Title: Negative-mode reverse-phase metabolite profile of longissimus dorsi muscle from grain-finished Black Angus cattle

Beef from feedlot Black Angus cattle fed a total mixed ration was analysed by untargeted liquid chromatography–mass spectrometry under basic, negative-ion conditions. This mode favours free fatty acids, organic acids, nucleotides and conjugated metabolites. Grain-finished beef served as the comparison for pasture-finished systems in the study.

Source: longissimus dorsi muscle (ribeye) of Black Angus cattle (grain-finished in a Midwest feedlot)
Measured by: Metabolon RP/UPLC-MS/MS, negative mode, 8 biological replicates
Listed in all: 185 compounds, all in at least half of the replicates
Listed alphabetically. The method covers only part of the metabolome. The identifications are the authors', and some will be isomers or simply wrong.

12,13-DiHOME; 13-HODE or 9-HODE; 15-HETE; 2'-AMP; 2'-Deoxyuridine; 2,3-Dihydroxy-5-methylthio-4-pentenoic acid (tentative); 2-Hydroxy-3-methylvaleric acid: found in 5 of 8; 2-Hydroxybehenic acid: found in 7 of 8; 2-Hydroxyisocaproic acid.
2-Hydroxymyristic acid: found in 7 of 8; 2-Hydroxypalmitic acid; 2-Hydroxysebacic acid; 2-Hydroxystearic acid; 2-Methylbutyrylglycine: found in 5 of 8; 2-Methylcitric acid or Homocitric acid; 3'-AMP; 3-(4-Hydroxyphenyl)lactic acid; 3-Hydroxydodecanoic acid.
3-Hydroxyoctanoic acid; 3-Methylhistidine; 3-Phosphoglyceric acid; 4-Hydroxynonenal-glutathione; 4-Hydroxyphenylpyruvic acid: found in 5 of 8; 4-Methylcatechol sulfate; 4-Pyridoxic acid; 5,6-Dihydrouridine; 5-HETE: found in 4 of 8.
5-Methyluridine: found in 4 of 8; 6-Phosphogluconic acid; 9,10-DiHOME: found in 6 of 8; Aconitic acid; ADP; ADP-ribose; Arachidonic acid; Argininosuccinic acid; Azelaic acid.
beta-Citrylglutamic acid; Biopterin: found in 5 of 8; Catechol sulfate: found in 5 of 8; Cholic acid; Cinnamoylglycine: found in 4 of 8; Citric acid; Dehydroascorbic acid; Deoxycholic acid; Deoxyguanosine: found in 5 of 8.
Deoxyinosine; Dephospho-CoA; DHA; EPA; FA 10:0; FA 12:0; FA 12:1; FA 14:1; FA 15:0.
FA 16:2; FA 17:0; FA 17:1; FA 18:3; FA 19:0; FA 19:1; FA 20:0; FA 20:1; FA 20:2.
FA 20:3; FA 22:1; FA 22:2; FA 22:3: found in 7 of 8; FA 22:3 (tentative): found in 5 of 8; FA 22:4; FA 22:5; FAD; FMN.
gamma-Glutamylisoleucine (tentative): found in 6 of 8; gamma-Glutamylleucine; Glycerol; Glycochenodeoxycholic acid: found in 6 of 8; Glycocholic acid; Glycodeoxycholic acid; Guanosine; Hexadecanedioic acid; Hexose diphosphate.
Hippuric acid; Histidine; Hypoxanthine; IMP; Indolelactic acid; Indoxyl sulfate; Inosine; Isoleucylglycine; Lactic acid.
Linoleic acid; Linoleoyl ethanolamide: found in 7 of 8; LPC 16:0 (tentative); LPC 18:1; LPC 18:2; LPC 20:3 (tentative); LPE 17:0 (tentative); LPE 18:0 (tentative); LPE 18:2 (tentative).
LPE 20:3 (tentative); LPE 20:5 (tentative); LPE O-16:0 (tentative); LPG 16:0 (tentative); LPG 18:0; LPI 16:0; LPI 18:0; LPI 18:0 (tentative); LPI 18:1.
LPI 18:2 (tentative): found in 6 of 8; LPI 20:4 (tentative); LPS 18:1; LPS 18:2 (tentative): found in 6 of 8; Malic acid; MG 14:0: found in 6 of 8; MG 15:0: found in 4 of 8; MG 16:1 (tentative); MG 18:1.
MG 18:2; MG 20:3: found in 5 of 8; Myristic acid; N-(ADP-ribosyl)-arginine (tentative); N-Acetylalanine; N-Acetylleucine: found in 7 of 8; N-Acetylmethionine; N-Acetylphenylalanine; N-Acetylthreonine.
N-Acetylvaline: found in 7 of 8; N-delta-Acetylornithine; N-Formylkynurenine: found in 7 of 8; N-Formylmethionine: found in 6 of 8; N-Formylphenylalanine; N-Lactoyl leucine; N-Lactoyl tyrosine; N-Lactoylhistidine: found in 6 of 8; N-Lactoylphenylalanine.
N-Lactoylvaline; N-Oleoylserine: found in 6 of 8; N-Oleoyltaurine: found in 6 of 8; N-Stearoylserine (tentative); N6-Carbamoylthreonyladenosine; N6-Succinyladenosine: found in 4 of 8; NAD+; NADH; NADHX (tentative).
Nicotinic acid; Nonadecanoic acid; Octadecenedioic acid: found in 6 of 8; Oleic acid or Vaccenic acid; Oleoyl ethanolamide; Oxalic acid: found in 5 of 8; p-Cresol glucuronide (tentative); p-Cresol sulfate; Palmitic acid.
Palmitoleic acid; Palmitoyl ethanolamide; Pantothenic acid; Pentadecanoic acid; Phe-Ala; Phenol sulfate; Phenylacetylglutamine: found in 7 of 8; Phenylacetylglycine; Phosphate.
Phosphoethanolamine; Pseudouridine; Pyroglutamic acid; Pyroglutamylglycine: found in 6 of 8; Pyroglutamylvaline; Pyrraline: found in 4 of 8; Riboflavin; S-(1,2-Dicarboxyethyl)glutathione; S-Adenosylhomocysteine.
Sebacic acid; Sedoheptulose 7-phosphate; Stearic acid; Sucrose; Taurocholic acid; Taurodeoxycholic acid: found in 4 of 8; Threonylphenylalanine; Thymidine; Tryptophylglycine.
Tyrosine O-sulfate: found in 5 of 8; Tyrosylglycine; Undecanedioic acid; Uridine; Xanthosine.

Free fatty acids including the omega-3 fatty acids EPA and DHA are detected alongside oxidised linoleate products such as HODEs and DiHOMEs. Bile acids and gut-microbial metabolites like p-cresol sulfate, indoxyl sulfate and hippuric acid also appear, probably carried into the muscle by blood. Lactic acid, IMP, inosine and hypoxanthine, which accumulate after slaughter, are present, so the profile reflects post-mortem changes as well as the living tissue.